== 60S ribosomal protein L17 (rpl17) in Xenopus tropicalis ==

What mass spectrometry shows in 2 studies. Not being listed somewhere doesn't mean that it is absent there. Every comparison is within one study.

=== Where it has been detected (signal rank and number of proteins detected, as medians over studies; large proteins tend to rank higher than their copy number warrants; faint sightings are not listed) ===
- embryo — #270 of 1900 (1 study)
- toe tip — #800 of 2300 (1 study)
- back skin — #890 of 2100 (1 study)
- toe tip with claw — #1400 of 2100 (1 study)